Protein content of human LN18 glioblastoma cells treated with vehicle (rows 1–250 of 2257)

LN18 is a human glioblastoma cell line grown as an adherent culture in serum-containing medium. These cells received only the DMSO vehicle and served as the untreated reference in a study of seco-duocarmycin SA. This compound is a synthetic precursor of the natural product duocarmycin SA, which alkylates adenines in the minor groove of DNA. Whole-cell protein was digested with trypsin and measured without labels.

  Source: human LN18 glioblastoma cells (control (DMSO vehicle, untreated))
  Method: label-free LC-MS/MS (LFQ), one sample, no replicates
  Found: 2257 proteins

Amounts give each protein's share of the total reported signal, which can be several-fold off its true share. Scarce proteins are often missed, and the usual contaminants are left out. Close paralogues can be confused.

Histone H2A type 2-A (H2AC18/H2AC11/H2AC14/…): 3.2%; Histone H4 (H4C1): 2.5%; Histone H2B type 1-L (H2BC13/H2BC9/H2BC15/…): 2.2%; Actin, cytoplasmic 2 (ACTG1): 1.9%; Heat shock protein HSP 90-alpha (HSP90AA1): 1.4%; Histone H3.3 (H3-3A): 1.3%; Glyceraldehyde-3-phosphate dehydrogenase (GAPDH): 1.2%; Histone H1.4 (H1-4): 1.1%; Elongation factor 1-alpha 1 (EEF1A1/EEF1A1P5): 1.1%; Vimentin (VIM): 1.1%; Endoplasmin (HSP90B1): 1%; Tubulin alpha-1A chain (TUBA1A/TUBA3D/TUBA3C/…): 0.98%; L-lactate dehydrogenase A chain (LDHA): 0.91%; Alpha-enolase (ENO1): 0.77%; Histone H1.5 (H1-5): 0.72%; 14-3-3 protein epsilon (YWHAE): 0.69%; Tropomyosin alpha-4 chain (TPM4): 0.68%; Heat shock protein HSP 90-beta (HSP90AB1): 0.67%; Actin, alpha cardiac muscle 1 (ACTC1/ACTA1/ACTA2/…): 0.64%; Heterogeneous nuclear ribonucleoproteins A2/B1 (HNRNPA2B1): 0.63%; Peptidyl-prolyl cis-trans isomerase A (PPIA): 0.63%.
Thymosin beta-10 (TMSB10): 0.6%; Heat shock cognate 71 kDa protein (HSPA8): 0.58%; Ubiquitin-ribosomal protein eS31 fusion protein (RPS27A/UBC/UBB/…): 0.53%; Tubulin beta-4B chain (TUBB4B): 0.51%; Histone H2B type 1-B (H2BC3/H2BC21/H2BC17/…): 0.51%; Phosphoglycerate kinase 1 (PGK1): 0.48%; Histone H2A.V (H2AZ2/H2AZ1): 0.48%; Eukaryotic initiation factor 4A-I (EIF4A1): 0.48%; Triosephosphate isomerase (TPI1): 0.45%; Fructose-bisphosphate aldolase A (ALDOA): 0.45%; Large ribosomal subunit protein uL22 (RPL17): 0.44%; Calmodulin-3 (CALM3/CALM2/CALM1): 0.41%; Profilin-1 (PFN1): 0.41%; Tubulin beta chain (TUBB): 0.4%; Procollagen-lysine,2-oxoglutarate 5-dioxygenase 2 (PLOD2): 0.39%; Heterogeneous nuclear ribonucleoprotein K (HNRNPK): 0.39%; Cofilin-1 (CFL1): 0.38%; Pyruvate kinase PKM (PKM): 0.37%; Nucleoside diphosphate kinase A (NME1): 0.37%; Peroxiredoxin-1 (PRDX1): 0.35%; Large ribosomal subunit protein eL18 (RPL18): 0.33%.
Small ribosomal subunit protein uS17 (RPS11): 0.33%; Elongation factor 2 (EEF2): 0.31%; Phosphoglycerate mutase 1 (PGAM1): 0.3%; Large ribosomal subunit protein uL23 (RPL23A): 0.3%; Protein S100-A6 (S100A6): 0.3%; Small ribosomal subunit protein uS13 (RPS18): 0.29%; L-lactate dehydrogenase B chain (LDHB): 0.28%; Macrophage migration inhibitory factor (MIF): 0.28%; Myosin-9 (MYH9): 0.27%; Large ribosomal subunit protein eL6 (RPL6): 0.27%; Galectin-1 (LGALS1): 0.27%; Large ribosomal subunit protein uL30 (RPL7): 0.27%; Prelamin-A/C (LMNA): 0.26%; Small ribosomal subunit protein uS9 (RPS16): 0.26%; Small ribosomal subunit protein eS4, X isoform (RPS4X): 0.26%; Ubiquitin carboxyl-terminal hydrolase isozyme L1 (UCHL1): 0.26%; Alpha-actinin-4 (ACTN4): 0.25%; Filamin-A (FLNA): 0.25%; GTP-binding nuclear protein Ran (RAN): 0.25%; Large ribosomal subunit protein eL19 (RPL19): 0.24%; Small nuclear ribonucleoprotein Sm D1 (SNRPD1): 0.24%.
Large ribosomal subunit protein uL4 (RPL4): 0.23%; Large ribosomal subunit protein eL27 (RPL27): 0.23%; 14-3-3 protein theta (YWHAQ): 0.23%; Neuroblast differentiation-associated protein AHNAK (AHNAK): 0.23%; Small ribosomal subunit protein uS5 (RPS2): 0.23%; Annexin A2 (ANXA2/ANXA2P2): 0.23%; Small ribosomal subunit protein uS15 (RPS13): 0.22%; Tubulin alpha-1B chain (TUBA1B): 0.22%; Large ribosomal subunit protein eL13 (RPL13): 0.21%; Titin (TTN): 0.21%; Moesin (MSN): 0.21%; Heterogeneous nuclear ribonucleoprotein A1 (HNRNPA1/HNRNPA1L3/HNRNPA1L2): 0.21%; Large ribosomal subunit protein eL31 (RPL31): 0.21%; Myosin regulatory light chain 12B (MYL12B/MYL12A): 0.2%; Small ribosomal subunit protein eS6 (RPS6): 0.2%; 14-3-3 protein zeta/delta (YWHAZ): 0.2%; Heterogeneous nuclear ribonucleoprotein D0 (HNRNPD): 0.2%; Small ribosomal subunit protein uS4 (RPS9): 0.2%; Stress-induced-phosphoprotein 1 (STIP1): 0.2%; Small ribosomal subunit protein eS25 (RPS25): 0.2%; ADP/ATP translocase 3 (SLC25A6): 0.2%.
Y-box-binding protein 1 (YBX1): 0.19%; Nucleophosmin (NPM1): 0.19%; Nucleolin (NCL): 0.19%; Large ribosomal subunit protein uL5 (RPL11): 0.19%; Large ribosomal subunit protein eL32 (RPL32): 0.18%; Small ribosomal subunit protein uS3 (RPS3): 0.18%; Small ribosomal subunit protein eS8 (RPS8): 0.18%; High mobility group protein B1 (HMGB1/HMGB1P1): 0.18%; Small ribosomal subunit protein eS1 (RPS3A): 0.18%; Elongation factor 1-gamma (EEF1G): 0.18%; Calnexin (CANX): 0.18%; Stalled ribosome sensor GCN1 (GCN1): 0.18%; Large ribosomal subunit protein eL36 (RPL36): 0.18%; Ribosomal protein uL24-like (RPL26L1/RPL26): 0.18%; Fructose-bisphosphate aldolase C (ALDOC): 0.18%; Heterogeneous nuclear ribonucleoprotein U (HNRNPU): 0.18%; Large ribosomal subunit protein eL8 (RPL7A): 0.18%; E3 ubiquitin-protein ligase TRIM4 (TRIM4): 0.18%; Large ribosomal subunit protein uL18 (RPL5): 0.18%; Large ribosomal subunit protein eL15 (RPL15): 0.17%; Myosin light polypeptide 6 (MYL6): 0.17%.
Large ribosomal subunit protein uL15 (RPL27A): 0.17%; Heat shock 70 kDa protein 1A (HSPA1A/HSPA1B): 0.17%; Small ribosomal subunit protein uS10 (RPS20): 0.16%; Filamin-B (FLNB): 0.16%; Ezrin (EZR): 0.16%; Eukaryotic translation initiation factor 5A-1 (EIF5A/EIF5AL1): 0.16%; Protein disulfide-isomerase (P4HB): 0.16%; Large ribosomal subunit protein P2 (RPLP2): 0.16%; Clathrin heavy chain 1 (CLTC): 0.16%; 60 kDa heat shock protein, mitochondrial (HSPD1): 0.16%; Activated RNA polymerase II transcriptional coactivator p15 (SUB1): 0.16%; Rho GDP-dissociation inhibitor 1 (ARHGDIA): 0.16%; Annexin A5 (ANXA5): 0.15%; Protein SET (SET/SETSIP): 0.15%; T-complex protein 1 subunit theta (CCT8): 0.15%; Thioredoxin (TXN): 0.15%; Small ribosomal subunit protein eS19 (RPS19): 0.15%; CD44 antigen (CD44): 0.15%; Lamin-B1 (LMNB1): 0.15%; RNA binding motif protein, X-linked-like-1 (RBMXL1): 0.15%; Annexin A1 (ANXA1): 0.14%.
Thymosin beta-4 (TMSB4X): 0.14%; Glucose-6-phosphate 1-dehydrogenase (G6PD): 0.14%; Large ribosomal subunit protein eL30 (RPL30): 0.14%; Heterogeneous nuclear ribonucleoprotein A3 (HNRNPA3): 0.14%; Non-POU domain-containing octamer-binding protein (NONO): 0.14%; X-ray repair cross-complementing protein 5 (XRCC5): 0.14%; Elongation factor 1-delta (EEF1D): 0.14%; Large ribosomal subunit protein eL34 (RPL34): 0.14%; Large ribosomal subunit protein eL33 (RPL35A): 0.14%; Importin subunit beta-1 (KPNB1): 0.14%; Large ribosomal subunit protein uL29 (RPL35): 0.14%; Peptidyl-prolyl cis-trans isomerase B (PPIB): 0.14%; Caveolin-1 (CAV1): 0.14%; Vacuolar-sorting protein SNF8 (SNF8): 0.14%; Large ribosomal subunit protein uL1 (RPL10A): 0.13%; SERPINE1 mRNA-binding protein 1 (SERBP1): 0.13%; Keratin, type II cytoskeletal 8 (KRT8): 0.13%; Splicing factor, proline- and glutamine-rich (SFPQ): 0.13%; Chromobox protein homolog 3 (CBX3): 0.13%; Heterogeneous nuclear ribonucleoproteins C1/C2 (HNRNPC): 0.13%; Plectin (PLEC): 0.13%.
Glutaredoxin-3 (GLRX3): 0.13%; Tropomyosin alpha-3 chain (TPM3): 0.13%; Small ribosomal subunit protein eS28 (RPS28): 0.13%; Small ribosomal subunit protein uS11 (RPS14): 0.12%; Stathmin (STMN1): 0.12%; Large ribosomal subunit protein uL3 (RPL3): 0.12%; 14-3-3 protein gamma (YWHAG): 0.12%; Tubulin beta-8 chain (TUBB8): 0.12%; Nucleosome assembly protein 1-like 1 (NAP1L1): 0.12%; Small ribosomal subunit protein uS2 (RPSA/RPSA2): 0.12%; Small ribosomal subunit protein eS27 (RPS27): 0.12%; T-complex protein 1 subunit epsilon (CCT5): 0.12%; Reticulon-4 (RTN4): 0.12%; U6 snRNA-associated Sm-like protein LSm8 (LSM8): 0.12%; Glucose-6-phosphate isomerase (GPI): 0.12%; Transketolase (TKT): 0.12%; Proliferation-associated protein 2G4 (PA2G4): 0.12%; Large ribosomal subunit protein eL24 (RPL24): 0.12%; T-complex protein 1 subunit zeta (CCT6A): 0.11%; Large ribosomal subunit protein uL13 (RPL13A): 0.11%; NAD(P)H dehydrogenase [quinone] 1 (NQO1): 0.11%.
Eukaryotic translation initiation factor 3 subunit F (EIF3F): 0.11%; Heterogeneous nuclear ribonucleoprotein R (HNRNPR): 0.11%; AP-3 complex subunit beta-1 (AP3B1): 0.11%; Prostaglandin E synthase 3 (PTGES3): 0.11%; Small ribosomal subunit protein uS8 (RPS15A): 0.11%; Poly(rC)-binding protein 2 (PCBP2): 0.11%; Small ribosomal subunit protein RACK1 (RACK1): 0.11%; Small ribosomal subunit protein eS7 (RPS7): 0.11%; Destrin (DSTN): 0.11%; Parkinson disease protein 7 (PARK7): 0.11%; Heterogeneous nuclear ribonucleoprotein H (HNRNPH1): 0.11%; Polyadenylate-binding protein 1 (PABPC1): 0.11%; Large ribosomal subunit protein uL16 (RPL10): 0.11%; Malate dehydrogenase, mitochondrial (MDH2): 0.11%; Heterogeneous nuclear ribonucleoprotein M (HNRNPM): 0.11%; Large ribosomal subunit protein uL11 (RPL12): 0.11%; Stress-70 protein, mitochondrial (HSPA9): 0.11%; Large ribosomal subunit protein eL22 (RPL22): 0.11%; Large ribosomal subunit protein uL14 (RPL23): 0.1%; Nucleoside diphosphate kinase B (NME2): 0.1%; Adenosylhomocysteinase (AHCY): 0.1%.
Enhancer of rudimentary homolog (ERH): 0.1%; Chloride intracellular channel protein 1 (CLIC1): 0.1%; ADP/ATP translocase 2 (SLC25A5): 0.099%; Ras-related C3 botulinum toxin substrate 1 (RAC1/RAC3): 0.098%; Inosine-5'-monophosphate dehydrogenase 2 (IMPDH2): 0.098%; Transgelin-2 (TAGLN2): 0.097%; Large ribosomal subunit protein P1 (RPLP1): 0.097%; Glucosidase 2 subunit beta (PRKCSH): 0.097%; Adenosine 5'-monophosphoramidase HINT1 (HINT1): 0.097%; Probable ATP-dependent RNA helicase DDX5 (DDX5): 0.096%; T-complex protein 1 subunit delta (CCT4): 0.095%; ATP synthase F(1) complex subunit beta, mitochondrial (ATP5F1B): 0.095%; Protein disulfide-isomerase A6 (PDIA6): 0.095%; Acidic leucine-rich nuclear phosphoprotein 32 family member B (ANP32B): 0.094%; RNA-binding protein FUS (FUS): 0.093%; Transaldolase (TALDO1): 0.093%; Transforming protein RhoA (RHOA): 0.093%; Heterogeneous nuclear ribonucleoprotein Q (SYNCRIP): 0.093%; Endoplasmic reticulum chaperone BiP (HSPA5): 0.092%; Large ribosomal subunit protein uL2 (RPL8): 0.091%; Heterogeneous nuclear ribonucleoprotein F (HNRNPF): 0.091%.
Serine/threonine-protein phosphatase PP1-alpha catalytic subunit (PPP1CA): 0.09%; Eukaryotic translation initiation factor 6 (EIF6): 0.09%; Glutathione S-transferase omega-1 (GSTO1): 0.089%; T-complex protein 1 subunit alpha (TCP1): 0.089%; Neutral alpha-glucosidase AB (GANAB): 0.088%; Eukaryotic translation initiation factor 3 subunit A (EIF3A): 0.088%; 14-3-3 protein beta/alpha (YWHAB): 0.088%; Protein disulfide-isomerase A3 (PDIA3): 0.087%; Proliferating cell nuclear antigen (PCNA): 0.087%; Serpin H1 (SERPINH1): 0.087%; Ubiquitin-conjugating enzyme E2 N (UBE2N/UBE2NL): 0.087%; Calumenin (CALU): 0.087%; Serine/arginine-rich splicing factor 2 (SRSF2/SRSF8): 0.087%; Ran-specific GTPase-activating protein (RANBP1): 0.086%; Ras-related protein Rab-10 (RAB10): 0.086%; High mobility group protein B2 (HMGB2): 0.086%; RNA-binding motif protein, X chromosome (RBMX): 0.085%; ATP-dependent DNA helicase Q1 (RECQL): 0.085%; 10 kDa heat shock protein, mitochondrial (HSPE1): 0.083%; DNA-directed RNA polymerases I, II, and III subunit RPABC3 (POLR2H): 0.083%; Large ribosomal subunit protein eL21 (RPL21): 0.083%.
F-actin-capping protein subunit beta (CAPZB): 0.083%; Hypoxanthine-guanine phosphoribosyltransferase (HPRT1): 0.082%; Elongation factor Tu, mitochondrial (TUFM): 0.082%; Serine/arginine-rich splicing factor 1 (SRSF1): 0.081%; Thioredoxin-dependent peroxide reductase, mitochondrial (PRDX3): 0.081%; C-1-tetrahydrofolate synthase, cytoplasmic (MTHFD1): 0.08%; Calreticulin (CALR): 0.08%; Tyrosine--tRNA ligase, cytoplasmic (YARS1): 0.08%; Aldo-keto reductase family 1 member B1 (AKR1B1): 0.08%; Lysine--tRNA ligase (KARS1): 0.08%; Small ribosomal subunit protein eS26 (RPS26/RPS26P11): 0.08%; Eukaryotic translation initiation factor 4H (EIF4H): 0.08%; Solute carrier family 25 member 3 (SLC25A3): 0.079%; Small ribosomal subunit protein eS12 (RPS12): 0.079%; T-complex protein 1 subunit gamma (CCT3): 0.078%; Complement component 1 Q subcomponent-binding protein, mitochondrial (C1QBP): 0.077%; LIM and SH3 domain protein 1 (LASP1): 0.077%; Proteasome subunit alpha type-1 (PSMA1): 0.076%; Protein disulfide-isomerase A4 (PDIA4): 0.076%.

Core histones lead the list, followed by cytoplasmic actin, HSP90 chaperones, glycolytic enzymes such as GAPDH, LDHA and enolase, and translation factors, the usual make-up of a cultured-cell lysate. Vimentin is among the most abundant proteins, in keeping with the mesenchymal character of glioblastoma cells grown in culture.